Soluble left-ventricle proteins in Rbm20 P635L knock-in versus wild-type mice (rows 1–290 of 581)

Left ventricles from 14 to 17 week old mice homozygous for Rbm20 P635L were compared with wild-type controls of the same age range after extraction with the mild detergent NP-40. Rbm20 is a heart-enriched splicing regulator of titin and other sarcomere and calcium-handling transcripts. The P635L change in its RS domain models a human variant linked to severe dilated cardiomyopathy and acts as a gain of function.

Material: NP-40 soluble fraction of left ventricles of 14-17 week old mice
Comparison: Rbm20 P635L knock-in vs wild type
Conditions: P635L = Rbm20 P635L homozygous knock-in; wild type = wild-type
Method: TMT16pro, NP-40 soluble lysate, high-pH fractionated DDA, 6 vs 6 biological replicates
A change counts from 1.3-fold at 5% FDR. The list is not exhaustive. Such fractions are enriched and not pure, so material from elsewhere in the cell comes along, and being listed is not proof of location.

Of 3826 proteins tested, 221 were higher and 360 lower in “P635L” than in “wild type”.

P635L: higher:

| Gene | Name | Fold change | Same direction in |
| --- | --- | --- | --- |
| Tnni2 | Troponin I, fast skeletal muscle | 3.8x | 6/6 |
| Ahnak2 | AHNAK nucleoprotein 2 | 3.2x | 6/6 |
| Ccn2 | CCN family member 2 | 3.1x | 6/6 |
| Ankrd1 | Ankyrin repeat domain-containing protein 1 | 2.8x | 6/6 |
| Nppa | Natriuretic peptides A | 2.8x | 6/6 |
| Rgs6 | Regulator of G-protein signaling 6 | 2.7x | 6/6 |
| Gnao1 | Guanine nucleotide-binding protein G(o) subunit alpha | 2.7x | 6/6 |
| Pyroxd2 | Pyridine nucleotide-disulfide oxidoreductase domain-containing protein 2 | 2.7x | 6/6 |
| Mybpc2 | Myosin-binding protein C, fast-type | 2.5x | 6/6 |
| AW551984 | Expressed sequence AW551984 | 2.5x | 6/6 |
| Map1a | Microtubule-associated protein 1A | 2.4x | 6/6 |
| Asns | Asparagine synthetase [glutamine-hydrolyzing] | 2.3x | 6/6 |
| Eppk1 | Epiplakin | 2.3x | 6/6 |
| Ddah1 | N(G),N(G)-dimethylarginine dimethylaminohydrolase 1 | 2.1x | 6/6 |
| Col12a1 | Collagen alpha-1(XII) chain | 2.1x | 6/6 |
| Thbs4 | Thrombospondin-4 | 2x | 6/6 |
| Bgn | Biglycan | 2x | 6/6 |
| Klhl40 | Kelch-like protein 40 | 1.9x | 6/6 |
| Col1a2 | Collagen alpha-2(I) chain | 1.9x | 6/6 |
| Myot | Myotilin | 1.9x | 6/6 |
| Enah | Protein enabled homolog | 1.9x | 6/6 |
| Postn | Periostin | 1.9x | 6/6 |
| Prpsap2 | Phosphoribosyl pyrophosphate synthase-associated protein 2 | 1.8x | 6/6 |
| Emp2 | Epithelial membrane protein 2 | 1.8x | 6/6 |
| Csad | Cysteine sulfinic acid decarboxylase | 1.8x | 6/6 |
| Dph7 | Diphthine methyltransferase | 1.8x | 6/6 |
| Mov10 | Putative helicase MOV-10 | 1.8x | 6/6 |
| Slc44a2 | Choline transporter-like protein 2 | 1.8x | 6/6 |
| Tpm2 | Tropomyosin beta chain | 1.8x | 6/6 |
| Tmed3 | Transmembrane emp24 domain-containing protein 3 | 1.7x | 6/6 |
| Xirp2 | Xin actin-binding repeat-containing protein 2 | 1.7x | 6/6 |
| Renbp | N-acylglucosamine 2-epimerase | 1.7x | 6/6 |
| Dpysl3 | Dihydropyrimidinase-related protein 3 | 1.7x | 6/6 |
| Ace | Angiotensin-converting enzyme | 1.7x | 6/6 |
| Farp1 | FERM, ARHGEF and pleckstrin domain-containing protein 1 | 1.7x | 6/6 |
| Aldh1l2 | Mitochondrial 10-formyltetrahydrofolate dehydrogenase | 1.7x | 6/6 |
| Xab2 | Pre-mRNA-splicing factor SYF1 | 1.7x | 6/6 |
| Grk5 | G protein-coupled receptor kinase 5 | 1.7x | 6/6 |
| Ppm1e | Protein phosphatase 1E | 1.7x | 6/6 |
| Apcs | Serum amyloid P-component | 1.7x | 6/6 |
| Pnmt | Phenylethanolamine N-methyltransferase | 1.7x | 6/6 |
| Sec31b | Protein transport protein Sec31B | 1.7x | 6/6 |
| Fanci | Fanconi anemia group I protein homolog | 1.7x | 6/6 |
| Pgm5 | Phosphoglucomutase-like protein 5 | 1.7x | 6/6 |
| Pam | Peptidyl-glycine alpha-amidating monooxygenase | 1.7x | 6/6 |
| Cd82 | CD82 antigen | 1.7x | 6/6 |
| Cyp27a1 | Sterol 26-hydroxylase, mitochondrial | 1.7x | 6/6 |
| Tspan9 | Tetraspanin-9 | 1.7x | 6/6 |
| Gnb5 | Guanine nucleotide-binding protein subunit beta-5 | 1.7x | 6/6 |
| Acta1 | Actin, alpha skeletal muscle | 1.7x | 6/6 |
| Wwox | WW domain-containing oxidoreductase | 1.7x | 6/6 |
| Tapbp | Tapasin | 1.6x | 6/6 |
| Rbm3 | RNA-binding protein 3 | 1.6x | 5/6 |
| Serpinb6 | Serpin B6 | 1.6x | 6/6 |
| Sorbs2 | Sorbin and SH3 domain-containing protein 2 | 1.6x | 6/6 |
| Synpo2l | Synaptopodin 2-like protein | 1.6x | 6/6 |
| Septin6 | Septin-6 | 1.6x | 6/6 |
| Gstm4 | Glutathione S-transferase Mu 4 | 1.6x | 6/6 |
| Hprt1 | Hypoxanthine-guanine phosphoribosyltransferase | 1.6x | 6/6 |
| Myadml2 | Myeloid-associated differentiation marker-like protein 2 | 1.6x | 6/6 |
| Ighm | Immunoglobulin heavy constant mu | 1.6x | 6/6 |
| Ttn | Titin | 1.6x | 6/6 |
| Trim47 | E3 ubiquitin-protein ligase TRIM47 | 1.6x | 6/6 |
| Iah1 | Isoamyl acetate-hydrolyzing esterase 1 homolog | 1.6x | 6/6 |
| Grb10 | Growth factor receptor-bound protein 10 | 1.6x | 6/6 |
| Aprt | Adenine phosphoribosyltransferase | 1.6x | 6/6 |
| Fhl1 | Four and a half LIM domains protein 1 | 1.6x | 6/6 |
| Rbm20 | RNA-binding protein 20 | 1.6x | 6/6 |
| Smyd2 | N-lysine methyltransferase SMYD2 | 1.6x | 6/6 |
| Arhgap10 | Rho GTPase-activating protein 10 | 1.6x | 6/6 |
| Hspb7 | Heat shock protein beta-7 | 1.6x | 6/6 |
| Cd81 | CD81 antigen | 1.6x | 6/6 |
| Ddo | D-aspartate oxidase | 1.6x | 6/6 |
| Aebp1 | Adipocyte enhancer-binding protein 1 | 1.5x | 6/6 |
| Plekhm2 | Pleckstrin homology domain-containing family M member 2 | 1.5x | 6/6 |
| Entpd2 | Ectonucleoside triphosphate diphosphohydrolase 2 | 1.5x | 6/6 |
| Cpne2 | Copine-2 | 1.5x | 6/6 |
| Napepld | N-acyl-phosphatidylethanolamine-hydrolyzing phospholipase D | 1.5x | 6/6 |
| Slco3a1 | Solute carrier organic anion transporter family member 3A1 | 1.5x | 6/6 |
| Kcnj5 | G protein-activated inward rectifier potassium channel 4 | 1.5x | 6/6 |
| Eng | Endoglin | 1.5x | 6/6 |
| Flnc | Filamin-C | 1.5x | 6/6 |
| Clic5 | Chloride intracellular channel protein 5 | 1.5x | 6/6 |
| Prkcd | Protein kinase C delta type | 1.5x | 6/6 |
| Abat | 4-aminobutyrate aminotransferase, mitochondrial | 1.5x | 6/6 |
| Rpl3 | Large ribosomal subunit protein uL3 | 1.5x | 6/6 |
| Anxa4 | Annexin A4 | 1.5x | 6/6 |
| Maged1 | Melanoma-associated antigen D1 | 1.5x | 6/6 |
| Pitpnm1 | Membrane-associated phosphatidylinositol transfer protein 1 | 1.5x | 6/6 |
| Mrc2 | C-type mannose receptor 2 | 1.5x | 6/6 |
| Hspb3 | Heat shock protein beta-3 | 1.5x | 6/6 |
| Rras2 | Ras-related protein R-Ras2 | 1.5x | 6/6 |
| Txndc5 | Thioredoxin domain-containing protein 5 | 1.5x | 6/6 |
| CEFIP | Cardiac-enriched FHL2-interacting protein | 1.5x | 6/6 |
| Psat1 | Phosphoserine aminotransferase | 1.5x | 6/6 |
| Hmga1 | High mobility group protein HMG-I/HMG-Y | 1.5x | 6/6 |
| Mapk12 | Mitogen-activated protein kinase 12 | 1.5x | 6/6 |
| Aox1 | Aldehyde oxidase 1 | 1.5x | 6/6 |
| Ctps1 | CTP synthase 1 | 1.5x | 6/6 |
| Pcolce | Procollagen C-endopeptidase enhancer 1 | 1.5x | 6/6 |
| Ighg2b | Immunoglobulin heavy constant gamma 2B | 1.5x | 6/6 |
| Rpl7 | Large ribosomal subunit protein uL30 | 1.5x | 6/6 |
| Serpinb9 | Leukocyte elastase inhibitor | 1.5x | 6/6 |
| Enpp1 | Ectonucleotide pyrophosphatase/phosphodiesterase family member 1 | 1.5x | 6/6 |
| Fbln2 | Fibulin-2 | 1.5x | 6/6 |
| Hk1 | Hexokinase-1 | 1.5x | 6/6 |
| Calu | Calumenin | 1.5x | 6/6 |
| Sars1 | Serine--tRNA ligase, cytoplasmic | 1.5x | 6/6 |
| Col14a1 | Collagen alpha-1(XIV) chain | 1.5x | 6/6 |
| Mtg1 | Mitochondrial ribosome-associated GTPase 1 | 1.5x | 6/6 |
| Rab8b | Ras-related protein Rab-8B | 1.5x | 6/6 |
| Plscr1 | Phospholipid scramblase 1 | 1.5x | 6/6 |
| Ighv1-62-2 | Immunoglobulin heavy variable 1-62-2 | 1.5x | 5/6 |
| Itih5 | Inter-alpha-trypsin inhibitor heavy chain H5 | 1.5x | 6/6 |
| Ppp1r12b | Protein phosphatase 1 regulatory subunit 12B | 1.5x | 6/6 |
| Rbp1 | Retinol-binding protein 1 | 1.5x | 6/6 |
| Efhd2 | EF-hand domain-containing protein D2 | 1.5x | 6/6 |
| Akr1b8 | Aldose reductase-related protein 2 | 1.5x | 6/6 |
| Ctsd | Cathepsin D | 1.5x | 6/6 |
| Nrap | Nebulin-related-anchoring protein | 1.5x | 6/6 |
| Rint1 | RAD50-interacting protein 1 | 1.5x | 6/6 |
| Txnrd3 | Thioredoxin reductase 3 | 1.5x | 6/6 |
| Pdlim1 | PDZ and LIM domain protein 1 | 1.5x | 6/6 |
| Alg14 | UDP-N-acetylglucosamine transferase subunit ALG14 | 1.5x | 6/6 |
| Tgm2 | Protein-glutamine gamma-glutamyltransferase 2 | 1.5x | 6/6 |
| Efemp2 | EGF-containing fibulin-like extracellular matrix protein 2 | 1.5x | 6/6 |
| Dhrs7 | Dehydrogenase/reductase SDR family member 7 | 1.5x | 6/6 |
| Efemp1 | EGF-containing fibulin-like extracellular matrix protein 1 | 1.5x | 6/6 |
| Ppm1j | Protein phosphatase 1J | 1.4x | 6/6 |
| Xrcc6 | X-ray repair cross-complementing protein 6 | 1.4x | 6/6 |
| Ezr | Ezrin | 1.4x | 6/6 |
| Iars1 | Isoleucine--tRNA ligase, cytoplasmic | 1.4x | 6/6 |
| Trim56 | E3 ubiquitin-protein ligase TRIM56 | 1.4x | 6/6 |
| Ncam1 | Neural cell adhesion molecule 1 | 1.4x | 6/6 |
| Igkc | Immunoglobulin kappa constant | 1.4x | 6/6 |
| Ephx1 | Epoxide hydrolase 1 | 1.4x | 6/6 |
| Bdh1 | D-beta-hydroxybutyrate dehydrogenase, mitochondrial | 1.4x | 6/6 |
| Zbtb8os | Protein archease | 1.4x | 6/6 |
| Tgfbi | Transforming growth factor-beta-induced protein ig-h3 | 1.4x | 5/6 |
| Lmnb2 | Lamin-B2 | 1.4x | 6/6 |
| Irs1 | Insulin receptor substrate 1 | 1.4x | 5/6 |
| Prps1 | Ribose-phosphate pyrophosphokinase 1 | 1.4x | 6/6 |
| Atg7 | Ubiquitin-like modifier-activating enzyme ATG7 | 1.4x | 6/6 |
| Dnajb4 | DnaJ homolog subfamily B member 4 | 1.4x | 6/6 |
| Plscr3 | Phospholipid scramblase 3 | 1.4x | 6/6 |

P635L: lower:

| Gene | Protein name | Fold change | Same direction in |
| --- | --- | --- | --- |
| Fhl2 | Four and a half LIM domains protein 2 | 4.6x | 6/6 |
| Serpina1e | Alpha-1-antitrypsin 1-5 | 4.5x | 6/6 |
| Hp | Haptoglobin | 3.9x | 6/6 |
| Shmt1 | Serine hydroxymethyltransferase, cytosolic | 3.7x | 6/6 |
| Ogdhl | oxoglutarate dehydrogenase (succinyl-transferring) | 3.5x | 6/6 |
| Ldhd | Probable D-lactate dehydrogenase, mitochondrial | 3.3x | 6/6 |
| Alox5 | Polyunsaturated fatty acid 5-lipoxygenase | 2.9x | 6/6 |
| Pm20d1 | N-fatty-acyl-amino acid synthase/hydrolase PM20D1 | 2.8x | 6/6 |
| Cyb5b | Cytochrome b5 type B | 2.7x | 6/6 |
| C7 | Complement component C7 | 2.6x | 6/6 |
| Acot1 | Acyl-coenzyme A thioesterase 1 | 2.5x | 6/6 |
| Plin2 | Perilipin-2 | 2.3x | 6/6 |
| Myh7 | Myosin-7 | 2.2x | 6/6 |
| C6 | Complement component C6 | 2.2x | 6/6 |
| Timmdc1 | Complex I assembly factor TIMMDC1, mitochondrial | 2.1x | 6/6 |
| Etfdh | Electron transfer flavoprotein-ubiquinone oxidoreductase, mitochondrial | 2.1x | 6/6 |
| Zswim8 | Zinc finger SWIM domain-containing protein 8 | 2x | 6/6 |
| Tmem38a | Trimeric intracellular cation channel type A | 2x | 6/6 |
| Dnajc11 | DnaJ homolog subfamily C member 11 | 2x | 6/6 |
| Hsdl2 | Hydroxysteroid dehydrogenase-like protein 2 | 2x | 6/6 |
| Slc30a9 | Proton-coupled zinc antiporter SLC30A9, mitochondrial | 1.9x | 6/6 |
| Ppm1k | Protein phosphatase Mn(2+)-dependent 1K | 1.9x | 6/6 |
| Bckdhb | 2-oxoisovalerate dehydrogenase subunit beta, mitochondrial | 1.9x | 6/6 |
| Cpt1b | Carnitine O-palmitoyltransferase 1, muscle isoform | 1.9x | 6/6 |
| Vdac3 | Non-selective voltage-gated ion channel VDAC3 | 1.9x | 6/6 |
| Maob | Amine oxidase [flavin-containing] B | 1.9x | 6/6 |
| Plin5 | Perilipin-5 | 1.9x | 6/6 |
| Bckdha | 2-oxoisovalerate dehydrogenase subunit alpha, mitochondrial | 1.9x | 6/6 |
| Pxdn | Peroxidasin homolog | 1.9x | 6/6 |
| Vdac1 | Non-selective voltage-gated ion channel VDAC1 | 1.9x | 6/6 |
| Slc25a20 | Mitochondrial carnitine/acylcarnitine carrier protein | 1.8x | 6/6 |
| Mfn1 | Mitofusin-1 | 1.8x | 6/6 |
| Aldh6a1 | Methylmalonate-semialdehyde/malonate-semialdehyde dehydrogenase [acylating], mitochondrial | 1.8x | 6/6 |
| Mavs | Mitochondrial antiviral-signaling protein | 1.8x | 6/6 |
| Opa3 | Optic atrophy 3 protein homolog | 1.8x | 6/6 |
| Coq3 | Ubiquinone biosynthesis O-methyltransferase, mitochondrial | 1.8x | 6/6 |
| Fech | Ferrochelatase, mitochondrial | 1.8x | 6/6 |
| Ndufb11 | NADH dehydrogenase [ubiquinone] 1 beta subcomplex subunit 11, mitochondrial | 1.8x | 6/6 |
| Gbp3 | Guanylate-binding protein 3 | 1.8x | 6/6 |
| Prodh | Proline dehydrogenase 1, mitochondrial | 1.8x | 6/6 |
| Letm1 | Mitochondrial proton/calcium exchanger protein | 1.8x | 6/6 |
| Phb2 | Prohibitin-2 | 1.8x | 6/6 |
| Tubb1 | Tubulin beta-1 chain | 1.8x | 6/6 |
| Abcb6 | ATP-binding cassette sub-family B member 6 | 1.8x | 6/6 |
| Oxsm | 3-oxoacyl-[acyl-carrier-protein] synthase, mitochondrial | 1.8x | 6/6 |
| Bri3bp | BRI3-binding protein | 1.8x | 6/6 |
| Gbp6 | Guanylate-binding protein 6 | 1.7x | 6/6 |
| Egfr | Epidermal growth factor receptor | 1.7x | 6/6 |
| Slc25a46 | Mitochondrial outer membrane protein SLC25A46 | 1.7x | 6/6 |
| Fam210a | Protein FAM210A | 1.7x | 6/6 |
| Kcnj11 | ATP-sensitive inward rectifier potassium channel 11 | 1.7x | 6/6 |
| Nhlrc1 | E3 ubiquitin-protein ligase NHLRC1 | 1.7x | 6/6 |
| Mtco2 | Cytochrome c oxidase subunit 2 | 1.7x | 6/6 |
| Fah | Fumarylacetoacetase | 1.7x | 6/6 |
| Gfm2 | Ribosome-releasing factor 2, mitochondrial | 1.7x | 6/6 |
| Immt | MICOS complex subunit Mic60 | 1.7x | 6/6 |
| Pdk4 | [Pyruvate dehydrogenase (acetyl-transferring)] kinase isozyme 4, mitochondrial | 1.7x | 6/6 |
| Pnkd | Probable thioesterase PNKD | 1.7x | 6/6 |
| Ivd | Isovaleryl-CoA dehydrogenase, mitochondrial | 1.7x | 6/6 |
| Rab33a | Ras-related protein Rab-33A | 1.7x | 6/6 |
| Fundc2 | FUN14 domain-containing protein 2 | 1.7x | 6/6 |
| Dbt | Lipoamide acyltransferase component of branched-chain alpha-keto acid dehydrogenase complex, mitochondrial | 1.7x | 6/6 |
| Txnip | Thioredoxin-interacting protein | 1.7x | 6/6 |
| Ryr2 | Ryanodine receptor 2 | 1.7x | 6/6 |
| Phka1 | Phosphorylase b kinase regulatory subunit alpha, skeletal muscle isoform | 1.7x | 6/6 |
| Ech1 | Delta(3,5)-Delta(2,4)-dienoyl-CoA isomerase, mitochondrial | 1.7x | 6/6 |
| Slc25a4 | ADP/ATP translocase 1 | 1.6x | 6/6 |
| Cox5b | Cytochrome c oxidase subunit 5B, mitochondrial | 1.6x | 6/6 |
| Acsf2 | Medium-chain acyl-CoA ligase ACSF2, mitochondrial | 1.6x | 6/6 |
| Coq10a | Coenzyme Q10A | 1.6x | 6/6 |
| Mcl1 | Induced myeloid leukemia cell differentiation protein Mcl-1 homolog | 1.6x | 6/6 |
| Isoc2a | Isochorismatase domain-containing protein 2A | 1.6x | 6/6 |
| Slc25a13 | Electrogenic aspartate/glutamate antiporter SLC25A13, mitochondrial | 1.6x | 6/6 |
| Slc25a5 | ADP/ATP translocase 2 | 1.6x | 6/6 |
| Hccs | Holocytochrome c-type synthase | 1.6x | 6/6 |
| Sema4b | Semaphorin-4B | 1.6x | 6/6 |
| Mtfp1 | Mitochondrial fission process protein 1 | 1.6x | 6/6 |
| Trdn | Triadin | 1.6x | 6/6 |
| Kyat3 | Kynurenine--oxoglutarate transaminase 3 | 1.6x | 6/6 |
| Vwa8 | von Willebrand factor A domain-containing protein 8 | 1.6x | 6/6 |
| Pdp2 | [Pyruvate dehydrogenase [acetyl-transferring]]-phosphatase 2, mitochondrial | 1.6x | 6/6 |
| Plin3 | Perilipin-3 | 1.6x | 6/6 |
| Ndufb10 | NADH dehydrogenase [ubiquinone] 1 beta subcomplex subunit 10 | 1.6x | 6/6 |
| Hsd17b10 | 3-hydroxyacyl-CoA dehydrogenase type-2 | 1.6x | 6/6 |
| Ndufs3 | NADH dehydrogenase [ubiquinone] iron-sulfur protein 3, mitochondrial | 1.6x | 6/6 |
| Mgst3 | Glutathione S-transferase 3, mitochondrial | 1.6x | 6/6 |
| Abcb7 | Iron-sulfur clusters transporter ABCB7, mitochondrial | 1.6x | 6/6 |
| Sirt3 | NAD-dependent protein deacetylase sirtuin-3 | 1.6x | 6/6 |
| Mindy2 | Ubiquitin carboxyl-terminal hydrolase MINDY-2 | 1.6x | 6/6 |
| Atp5me | ATP synthase F(0) complex subunit e, mitochondrial | 1.6x | 6/6 |
| Ndufs4 | NADH dehydrogenase [ubiquinone] iron-sulfur protein 4, mitochondrial | 1.6x | 6/6 |
| Hacd2 | Very-long-chain (3R)-3-hydroxyacyl-CoA dehydratase 2 | 1.6x | 6/6 |
| Tfam | Transcription factor A, mitochondrial | 1.6x | 6/6 |
| Afg3l2 | Mitochondrial inner membrane m-AAA protease component AFG3L2 | 1.6x | 6/6 |
| Cycs | Cytochrome c, somatic | 1.6x | 6/6 |
| Slc25a42 | Mitochondrial coenzyme A transporter SLC25A42 | 1.6x | 6/6 |
| Timm17b | Mitochondrial import inner membrane translocase subunit Tim17-B | 1.6x | 6/6 |
| Mcur1 | Mitochondrial calcium uniporter regulator 1 | 1.6x | 6/6 |
| Vdac2 | Non-selective voltage-gated ion channel VDAC2 | 1.6x | 6/6 |
| Atp5mc3 | ATP synthase F(0) complex subunit C3, mitochondrial | 1.6x | 6/6 |
| Pfkfb1 | 6-phosphofructo-2-kinase/fructose-2,6-bisphosphatase 1 | 1.6x | 6/6 |
| Fbp2 | Fructose-1,6-bisphosphatase isozyme 2 | 1.6x | 6/6 |
| Tmem65 | Transmembrane protein 65 | 1.6x | 6/6 |
| Slc25a12 | Electrogenic aspartate/glutamate antiporter SLC25A12, mitochondrial | 1.6x | 6/6 |
| Sdhb | Succinate dehydrogenase [ubiquinone] iron-sulfur subunit, mitochondrial | 1.6x | 6/6 |
| Mrrf | Ribosome-recycling factor, mitochondrial | 1.6x | 6/6 |
| Ces1d | Carboxylesterase 1D | 1.6x | 6/6 |
| Rbm5 | RNA-binding protein 5 | 1.6x | 6/6 |
| Ndufa10 | NADH dehydrogenase [ubiquinone] 1 alpha subcomplex subunit 10, mitochondrial | 1.6x | 6/6 |
| Mpc1 | Mitochondrial pyruvate carrier 1 | 1.6x | 6/6 |
| Prune2 | Protein prune homolog 2 | 1.6x | 6/6 |
| Samm50 | Sorting and assembly machinery component 50 homolog | 1.6x | 6/6 |
| Dglucy | D-glutamate cyclase, mitochondrial | 1.6x | 6/6 |
| Stx7 | Syntaxin-7 | 1.6x | 6/6 |
| Mtch1 | Mitochondrial carrier homolog 1 | 1.5x | 6/6 |
| Ca14 | Carbonic anhydrase 14 | 1.5x | 6/6 |
| Stom | Stomatin | 1.5x | 6/6 |
| Fgb | Fibrinogen beta chain | 1.5x | 6/6 |
| Perm1 | PGC-1 and ERR-induced regulator in muscle protein 1 | 1.5x | 6/6 |
| Mmut | Methylmalonyl-CoA mutase, mitochondrial | 1.5x | 6/6 |
| Ndufa9 | NADH dehydrogenase [ubiquinone] 1 alpha subcomplex subunit 9, mitochondrial | 1.5x | 6/6 |
| Osbpl8 | Oxysterol-binding protein-related protein 8 | 1.5x | 6/6 |
| Mtch2 | Mitochondrial carrier homolog 2 | 1.5x | 6/6 |
| Fam234a | Protein FAM234A | 1.5x | 6/6 |
| Fga | Fibrinogen alpha chain | 1.5x | 6/6 |
| Ndufs2 | NADH dehydrogenase [ubiquinone] iron-sulfur protein 2, mitochondrial | 1.5x | 6/6 |
| Acaa2 | 3-ketoacyl-CoA thiolase, mitochondrial | 1.5x | 6/6 |
| mt-Nd2 | NADH-ubiquinone oxidoreductase chain 2 | 1.5x | 6/6 |
| Xpo4 | Exportin-4 | 1.5x | 6/6 |
| Mpst | 3-mercaptopyruvate sulfurtransferase | 1.5x | 6/6 |
| Rtn4ip1 | NAD(P)H oxidoreductase RTN4IP1, mitochondrial | 1.5x | 6/6 |
| Aifm1 | Apoptosis-inducing factor 1, mitochondrial | 1.5x | 6/6 |
| Cacna2d1 | Voltage-dependent calcium channel subunit alpha-2/delta-1 | 1.5x | 6/6 |
| Cox20 | Cytochrome c oxidase assembly protein COX20, mitochondrial | 1.5x | 6/6 |
| Mylk3 | Myosin light chain kinase 3 | 1.5x | 6/6 |
| Hadh | Hydroxyacyl-coenzyme A dehydrogenase, mitochondrial | 1.5x | 6/6 |
| Gpd2 | Glycerol-3-phosphate dehydrogenase, mitochondrial | 1.5x | 6/6 |
| Dcakd | Dephospho-CoA kinase domain-containing protein | 1.5x | 6/6 |
| Tmem11 | Transmembrane protein 11, mitochondrial | 1.5x | 6/6 |
| Atad3a | ATPase family AAA domain-containing protein 3A | 1.5x | 6/6 |
| Cpox | Oxygen-dependent coproporphyrinogen-III oxidase, mitochondrial | 1.5x | 6/6 |
| Gpcpd1 | Glycerophosphocholine phosphodiesterase GPCPD1 | 1.5x | 6/6 |
| Cog8 | Conserved oligomeric Golgi complex subunit 8 | 1.5x | 6/6 |
| Gja1 | Gap junction alpha-1 protein | 1.5x | 6/6 |
| Pde1c | Dual specificity calcium/calmodulin-dependent 3',5'-cyclic nucleotide phosphodiesterase 1C | 1.5x | 6/6 |

The heart failure markers Nppa and Ankrd1 rise, as do extracellular matrix proteins such as Col1a2, Col12a1, Postn, Bgn and Thbs4, suggesting fibrotic remodelling. Many mitochondrial proteins fall, including Etfdh, Bckdhb, Timmdc1, Sdhb and Cpt1b. Lower haptoglobin, alpha-1-antitrypsin and complement C6 and C7 may partly reflect differing blood content of the tissue.